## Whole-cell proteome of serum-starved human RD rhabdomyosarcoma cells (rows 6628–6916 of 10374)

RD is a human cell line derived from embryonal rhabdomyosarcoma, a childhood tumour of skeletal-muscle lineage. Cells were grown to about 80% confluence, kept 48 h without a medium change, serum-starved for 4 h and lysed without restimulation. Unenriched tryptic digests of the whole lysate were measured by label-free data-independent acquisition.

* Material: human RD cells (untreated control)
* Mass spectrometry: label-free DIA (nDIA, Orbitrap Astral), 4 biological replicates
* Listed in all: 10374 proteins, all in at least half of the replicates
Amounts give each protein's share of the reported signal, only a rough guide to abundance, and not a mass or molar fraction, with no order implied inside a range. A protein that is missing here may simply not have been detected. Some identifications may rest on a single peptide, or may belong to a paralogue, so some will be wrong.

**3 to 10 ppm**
* AADAT (Kynurenine/alpha-aminoadipate aminotransferase, mitochondrial)
* ABCD1 (ATP-binding cassette sub-family D member 1)
* ABCD4 (Lysosomal cobalamin transporter ABCD4)
* ADAM15 (Disintegrin and metalloproteinase domain-containing protein 15)
* ADGRL2 (Adhesion G protein-coupled receptor L2)
* AFTPH (Aftiphilin)
* AMD1 (S-adenosylmethionine decarboxylase proenzyme)
* ANKEF1 (Ankyrin repeat and EF-hand domain-containing protein 1)
* AP5M1 (AP-5 complex subunit mu-1)
* AP5S1 (AP-5 complex subunit sigma-1)
* APBB2 (Amyloid beta precursor protein binding family B member 2)
* APOBEC3C (DNA dC->dU-editing enzyme APOBEC-3C)
* ARG2 (Arginase-2, mitochondrial)
* ARHGAP32 (Rho GTPase-activating protein 32)
* ARHGEF10L (Rho guanine nucleotide exchange factor 10-like protein)
* ARHGEF16 (Rho guanine nucleotide exchange factor 16)
* ARL6 (ADP-ribosylation factor-like protein 6)
* ARNT (Aryl hydrocarbon receptor nuclear translocator)
* ARRDC1 (Arrestin domain-containing protein 1)
* ASB3 (Ankyrin repeat and SOCS box protein 3)
* ASNSD1 (Asparagine synthetase domain-containing protein 1)
* ASTE1 (Single-strand DNA endonuclease ASTE1)
* ATAD5 (ATPase family AAA domain-containing protein 5)
* ATF6B (Cyclic AMP-dependent transcription factor ATF-6 beta)
* ATRIP (ATR-interacting protein)
* ATRN (Attractin)
* B4GALT2 (Beta-1,4-galactosyltransferase 2)
* B4GALT7 (Beta-1,4-galactosyltransferase 7)
* BAP1 (Ubiquitin carboxyl-terminal hydrolase BAP1)
* BLOC1S3 (Biogenesis of lysosome-related organelles complex 1 subunit 3)
* BLOC1S4 (Biogenesis of lysosome-related organelles complex 1 subunit 4)
* BTN2A2 (Butyrophilin subfamily 2 member A2)
* BUB1 (Mitotic checkpoint serine/threonine-protein kinase BUB1)
* C1orf174 (UPF0688 protein C1orf174)
* C2orf76 (UPF0538 protein C2orf76)
* C5orf24 (UPF0461 protein C5orf24)
* C9orf50 (Uncharacterized protein C9orf50)
* CACTIN (Splicing factor Cactin)
* CCDC180 (Coiled-coil domain-containing protein 180)
* CCDC92 (Coiled-coil domain-containing protein 92)
* CCN2 (CCN family member 2)
* CCNC (Cyclin-C)
* CCND1 (G1/S-specific cyclin-D1)
* CCND3 (G1/S-specific cyclin-D3)
* CD9 (CD9 antigen)
* CDR2 (Cerebellar degeneration-related protein 2)
* CEBPB (CCAAT/enhancer-binding protein beta)
* CENPS (Centromere protein S)
* CENPX (Centromere protein X)
* CEP350 (Centrosome-associated protein 350)
* CHKA (Choline kinase alpha)
* CLMP (CXADR-like membrane protein)
* CLN5 (Bis(monoacylglycero)phosphate synthase CLN5)
* CLSPN (Claspin)
* CLUL1 (Clusterin-like protein 1)
* CNOT6L (CCR4-NOT transcription complex subunit 6-like)
* COL4A1 (Collagen alpha-1(IV) chain)
* COQ4 (Ubiquinone biosynthesis protein COQ4 homolog, mitochondrial)
* CRACD (Capping protein-inhibiting regulator of actin dynamics)
* CYGB (Cytoglobin)
* DBNDD1 (Dysbindin domain-containing protein 1)
* DCAF8L2 (DDB1- and CUL4-associated factor 8-like protein 2)
* DENND1A (DENN domain-containing protein 1A)
* DGKD (Diacylglycerol kinase delta)
* DHRS1 (Dehydrogenase/reductase SDR family member 1)
* DLG5 (Disks large homolog 5)
* DMXL2 (DmX-like protein 2)
* DNAAF2 (Protein kintoun)
* DNAL1 (Dynein axonemal light chain 1)
* DROSHA (Ribonuclease 3)
* DSTYK (Dual serine/threonine and tyrosine protein kinase)
* E2F4 (Transcription factor E2F4)
* EAPP (E2F-associated phosphoprotein)
* EFCAB14 (EF-hand calcium-binding domain-containing protein 14)
* EFNB1 (Ephrin-B1)
* EFS (Embryonal Fyn-associated substrate)
* ELF1 (ETS-related transcription factor Elf-1)
* ERBB2 (Receptor tyrosine-protein kinase erbB-2)
* ERCC5 (DNA excision repair protein ERCC-5)
* ERO1B (ERO1-like protein beta)
* ESRRB (Steroid hormone receptor ERR2)
* ETFRF1 (Electron transfer flavoprotein regulatory factor 1)
* EVI5 (Ecotropic viral integration site 5 protein homolog)
* EXOG (Nuclease EXOG, mitochondrial)
* F11R (Junctional adhesion molecule A)
* FAIM (Fas apoptotic inhibitory molecule 1)
* FAM111A (Serine protease FAM111A)
* FAM117B (Protein FAM117B)
* FAM171B (Protein FAM171B)
* FBXO42 (F-box only protein 42)
* FERRY3 (Ferry endosomal RAB5 effector complex subunit 3)
* FGFR1OP2 (FGFR1 oncogene partner 2)
* FLCN (Folliculin)
* FLVCR1 (Choline/ethanolamine transporter FLVCR1)
* FRMD6 (FERM domain-containing protein 6)
* GAGE5/GAGE6 (G antigen 5)
* GFER (FAD-linked sulfhydryl oxidase ALR)
* GNG5 (Guanine nucleotide-binding protein G(I)/G(S)/G(O) subunit gamma-5)
* GPATCH2 (G patch domain-containing protein 2)
* GTF2A2 (Transcription initiation factor IIA subunit 2)
* H2AX (Histone H2AX)
* HAAO (3-hydroxyanthranilate 3,4-dioxygenase)
* HOXC12 (Homeobox protein Hox-C12)
* HRC (Sarcoplasmic reticulum histidine-rich calcium-binding protein)
* IFI44 (Interferon-induced protein 44)
* IFT81 (Intraflagellar transport protein 81 homolog)
* ILRUN (Protein ILRUN)
* ITFG2 (KICSTOR complex protein ITFG2)
* ITM2B (Integral membrane protein 2B)
* KANSL3 (KAT8 regulatory NSL complex subunit 3)
* KAT14 (Cysteine-rich protein 2-binding protein)
* KAT2A (Histone acetyltransferase KAT2A)
* KIAA0586 (Protein TALPID3)
* KIAA1671 (Uncharacterized protein KIAA1671)
* KIF7 (Kinesin-like protein KIF7)
* KLHDC7A (Kelch domain-containing protein 7A)
* KMT2C (Histone-lysine N-methyltransferase 2C)
* KPTN (KICSTOR complex protein kaptin)
* KRT2 (Keratin, type II cytoskeletal 2 epidermal)
* KSR1 (Kinase suppressor of Ras 1)
* L3MBTL3 (Lethal(3)malignant brain tumor-like protein 3)
* LCMT2 (tRNA wybutosine-synthesizing protein 4)
* LIMD2 (LIM domain-containing protein 2)
* LINGO3 (Leucine-rich repeat and immunoglobulin-like domain-containing nogo receptor-interacting protein 3)
* LOXL1 (Lysyl oxidase homolog 1)
* LYSMD1 (LysM and putative peptidoglycan-binding domain-containing protein 1)
* LZTR1 (Leucine-zipper-like transcriptional regulator 1)
* MAD2L1BP (MAD2L1-binding protein)
* MAGEA9 (Melanoma-associated antigen 9)
* MAGED4 (Melanoma-associated antigen D4)
* MAN2B2 (Epididymis-specific alpha-mannosidase)
* MAP7D2 (MAP7 domain-containing protein 2)
* MASTL (Serine/threonine-protein kinase greatwall)
* MBIP (MAP3K12-binding inhibitory protein 1)
* MBTD1 (MBT domain-containing protein 1)
* MBTPS1 (Membrane-bound transcription factor site-1 protease)
* MCC (Colorectal mutant cancer protein)
* MED18 (Mediator of RNA polymerase II transcription subunit 18)
* METTL9 (Protein-L-histidine N-pros-methyltransferase)
* MICALL2 (MICAL-like protein 2)
* MINDY4 (Probable ubiquitin carboxyl-terminal hydrolase MINDY-4)
* MPDZ (Multiple PDZ domain protein)
* MPP1 (55 kDa erythrocyte membrane protein)
* MSANTD2 (Myb/SANT-like DNA-binding domain-containing protein 2)
* MSRB2 (Methionine-R-sulfoxide reductase B2, mitochondrial)
* MT-CO3 (Cytochrome c oxidase subunit 3)
* MTFR1 (Mitochondrial fission regulator 1)
* MTFR2 (Mitochondrial fission regulator 2)
* MTHFSD (Methenyltetrahydrofolate synthase domain-containing protein)
* MTM1 (Myotubularin)
* MTMR3 (Phosphatidylinositol-3,5-bisphosphate 3-phosphatase MTMR3)
* MYO19 (Unconventional myosin-XIX)
* MYOG (Myogenin)
* NCKAP5L (Nck-associated protein 5-like)
* NCOA1 (Nuclear receptor coactivator 1)
* NFATC3 (Nuclear factor of activated T-cells, cytoplasmic 3)
* NFIB (Nuclear factor 1 B-type)
* NFX1 (Transcriptional repressor NF-X1)
* NFXL1 (NF-X1-type zinc finger protein NFXL1)
* NHSL1 (NHS-like protein 1)
* NOCT (Nocturnin)
* NOTCH3 (Neurogenic locus notch homolog protein 3)
* NPHP3 (Nephrocystin-3)
* NRK (Nik-related protein kinase)
* NUS1 (Dehydrodolichyl diphosphate synthase complex subunit NUS1)
* NXT1 (NTF2-related export protein 1)
* OPHN1 (Oligophrenin-1)
* PADI2 (Protein-arginine deiminase type-2)
* PBX1 (Pre-B-cell leukemia transcription factor 1)
* PCDHB8 (Protocadherin beta-8)
* PCGF6 (Polycomb group RING finger protein 6)
* PCMTD2 (Protein-L-isoaspartate O-methyltransferase domain-containing protein 2)
* PDSS2 (All trans-polyprenyl-diphosphate synthase PDSS2)
* PECR (Peroxisomal trans-2-enoyl-CoA reductase)
* PFKFB2 (6-phosphofructo-2-kinase/fructose-2,6-bisphosphatase 2)
* PGK2 (Phosphoglycerate kinase 2)
* PHF20L1 (PHD finger protein 20-like protein 1)
* PHF21A (PHD finger protein 21A)
* PIBF1 (Progesterone-induced-blocking factor 1)
* PIMREG (Protein PIMREG)
* PKNOX1 (Homeobox protein PKNOX1)
* PLAUR (Urokinase plasminogen activator surface receptor)
* PLEKHF1 (Pleckstrin homology domain-containing family F member 1)
* PLEKHG2 (Pleckstrin homology domain-containing family G member 2)
* PLGRKT (Plasminogen receptor (KT))
* PLSCR1 (Phospholipid scramblase 1)
* PLXND1 (Plexin-D1)
* PMP2 (Myelin P2 protein)
* POM121 (Nuclear envelope pore membrane protein POM 121)
* POP5 (Ribonuclease P/MRP protein subunit POP5)
* PPP2R5A (Serine/threonine-protein phosphatase 2A 56 kDa regulatory subunit alpha isoform)
* PRDM2 (PR domain zinc finger protein 2)
* PRMT9 (Protein arginine N-methyltransferase 9)
* PRND (Prion-like protein doppel)
* PROM1 (Prominin-1)
* PVALB (Parvalbumin alpha)
* PWWP2A (PWWP domain-containing protein 2A)
* R3HCC1 (R3H and coiled-coil domain-containing protein 1)
* RAD54L2 (Helicase ARIP4)
* RAP1GAP (Rap1 GTPase-activating protein 1)
* RAVER2 (Ribonucleoprotein PTB-binding 2)
* RELL1 (RELT-like protein 1)
* RGMB (Repulsive guidance molecule B)
* RGS20 (Regulator of G-protein signaling 20)
* RIN3 (Ras and Rab interactor 3)
* RNF113A (E3 ubiquitin-protein ligase RNF113A)
* RNF169 (E3 ubiquitin-protein ligase RNF169)
* RNF5 (E3 ubiquitin-protein ligase RNF5)
* RNPC3 (RNA-binding region-containing protein 3)
* RPS6KA1 (Ribosomal protein S6 kinase alpha-1)
* RPS6KC1 (Ribosomal protein S6 kinase delta-1)
* RUSC1 (AP-4 complex accessory subunit RUSC1)
* SAMD8 (Sphingomyelin synthase-related protein 1)
* SCAP (Sterol regulatory element-binding protein cleavage-activating protein)
* SEC14L1 (SEC14-like protein 1)
* SEMA6B (Semaphorin-6B)
* SEMA6D (Semaphorin-6D)
* SH2B1 (SH2B adapter protein 1)
* SHFL (Shiftless antiviral inhibitor of ribosomal frameshifting protein)
* SIKE1 (Suppressor of IKBKE 1)
* SLC30A6 (Zinc transporter 6)
* SLC38A4 (Sodium-coupled neutral amino acid transporter 4)
* SLC8A1 (Sodium/calcium exchanger 1)
* SMURF1 (E3 ubiquitin-protein ligase SMURF1)
* SMURF2 (E3 ubiquitin-protein ligase SMURF2)
* SMYD4 (Protein-lysine N-methyltransferase SMYD4)
* SNAP25 (Synaptosomal-associated protein 25)
* SNTA1 (Alpha-1-syntrophin)
* SORL1 (Sortilin-related receptor)
* SP1 (Transcription factor Sp1)
* SP9 (Transcription factor Sp9)
* SPPL2B (Signal peptide peptidase-like 2B)
* STMN3 (Stathmin-3)
* STYX (Serine/threonine/tyrosine-interacting protein)
* SULT1A3/SULT1A4 (Sulfotransferase 1A3)
* SUSD1 (Sushi domain-containing protein 1)
* SYT1 (Synaptotagmin-1)
* TAB2 (TGF-beta-activated kinase 1 and MAP3K7-binding protein 2)
* TBX3 (T-box transcription factor TBX3)
* TCEAL7 (Transcription elongation factor A protein-like 7)
* TCIRG1 (V-type proton ATPase 116 kDa subunit a 3)
* TDRKH (Tudor and KH domain-containing protein)
* TECPR2 (Tectonin beta-propeller repeat-containing protein 2)
* TEP1 (Telomerase protein component 1)
* TERF1 (Telomeric repeat-binding factor 1)
* TGFB1 (Transforming growth factor beta-1 proprotein)
* TM2D1 (TM2 domain-containing protein 1)
* TMEM119 (Transmembrane protein 119)
* TMEM168 (Transmembrane protein 168)
* TMEM184C (Transmembrane protein 184C)
* TMEM223 (Transmembrane protein 223)
* TMEM59 (Transmembrane protein 59)
* TMEM63B (Mechanosensitive cation channel TMEM63B)
* TMT1A (Thiol S-methyltransferase TMT1A)
* TMUB2 (Transmembrane and ubiquitin-like domain-containing protein 2)
* TNFAIP8 (Tumor necrosis factor alpha-induced protein 8)
* TOP3A (DNA topoisomerase 3-alpha)
* TPST1 (Protein-tyrosine sulfotransferase 1)
* TPST2 (Protein-tyrosine sulfotransferase 2)
* TRAPPC9 (Trafficking protein particle complex subunit 9)
* TTF1 (Transcription termination factor 1)
* TTYH2 (Protein tweety homolog 2)
* TXLNB (Beta-taxilin)
* TXNDC16 (Thioredoxin domain-containing protein 16)
* UBE2F (NEDD8-conjugating enzyme UBE2F)
* UBE3B (Ubiquitin-protein ligase E3B)
* ULBP3 (UL16-binding protein 3)
* ULK3 (Serine/threonine-protein kinase ULK3)
* UNC119 (Protein unc-119 homolog A)
* UNK (RING finger protein unkempt homolog)
* USB1 (U6 snRNA phosphodiesterase 1)
* USF2 (Upstream stimulatory factor 2)
* USP46 (Ubiquitin carboxyl-terminal hydrolase 46)
* VAMP4 (Vesicle-associated membrane protein 4)
* WDR19 (WD repeat-containing protein 19)
* WDR20 (WD repeat-containing protein 20)
* WDR5B (WD repeat-containing protein 5B)
* YAF2 (YY1-associated factor 2)
* ZBTB40 (Zinc finger and BTB domain-containing protein 40)
* ZFHX3 (Zinc finger homeobox protein 3)
* ZFP14 (Zinc finger protein 14 homolog)
* ZFP36L1 (mRNA decay activator protein ZFP36L1)
* ZHX3 (Zinc fingers and homeoboxes protein 3)
* ZNF24 (Zinc finger protein 24)
* ZNF345 (Zinc finger protein 345)
* ZNF521 (Zinc finger protein 521)
* ZNF574 (Zinc finger protein 574)
* ZNF69 (Zinc finger protein 69)
* ZSCAN18 (Zinc finger and SCAN domain-containing protein 18)